**Caenorhabditis elegans pas-7 (Proteasome subunit alpha type-3) [Q09583]**

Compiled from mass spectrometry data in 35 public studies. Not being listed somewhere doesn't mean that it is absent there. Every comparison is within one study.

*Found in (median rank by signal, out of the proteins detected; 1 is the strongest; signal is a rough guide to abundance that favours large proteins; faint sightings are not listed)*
• embryo  rank 210 of 1900 (1 study)
• whole body  rank 380 of 4900 (10 studies, middle half 330 to 510)
• whole animal  rank 380 of 4300 (5 studies, 230 to 520)
• whole organism  rank 390 of 4100 (6 studies, 270 to 620)
• gonad  rank 310 of 2500 (1 study)
• L4 larva  rank 400 of 3800 (2 studies, 340 to 460)
• dauer larva  rank 360 of 3100 (1 study)
• young adult  rank 500 of 4900 (3 studies, 380 to 1000)
• larva  rank 460 of 3300 (1 study)
• adult worm  rank 370 of 2100 (1 study)
• whole worm  rank 330 of 1400 (1 study)
• gravid adult  rank 530 of 3400 (1 study)
• germline  rank 250 of 720 (1 study)
• intestine  rank 560 of 2100 (1 study)

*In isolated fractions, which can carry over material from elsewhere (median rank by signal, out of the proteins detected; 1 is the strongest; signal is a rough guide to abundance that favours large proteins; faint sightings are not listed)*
• whole-animal lysate, soluble fraction  rank 440 of 4000 (1 study)
• L4 larva, mitochondria  rank 560 of 5900 (1 study)
• whole animal, insoluble fraction  rank 480 of 3900 (1 study)
• whole-animal lysate, insoluble fraction  rank 400 of 2700 (1 study)

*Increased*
• daf-2(e1370) vs wild type, both at day 15 of adulthood, in whole adult C. elegans worms: 1.5-fold (n=4)

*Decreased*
• added Hsp16.2 vs no added chaperone, in insoluble fraction of lysate from non-synchronized hsp-17 deletion Caenorhabditis elegans heated at 37 °C: 1.6-fold (n=4)

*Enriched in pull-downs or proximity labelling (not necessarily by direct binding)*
• PID-1 immunoprecipitation from wild type vs from pid-1 mutant, in anti-PID-1 immunoprecipitations from nongravid adult Caenorhabditis elegans extracts: 2.2-fold (n=4)

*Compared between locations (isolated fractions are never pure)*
• gonad vs intestine, single-worm tissue, in Caenorhabditis elegans: 1.6-fold higher (n=6)
• gonad vs intestine, tissue pooled from five worms, in Caenorhabditis elegans: 2-fold higher (n=4)
• gonad vs intestine, in Caenorhabditis elegans: 1.9-fold higher (n=3)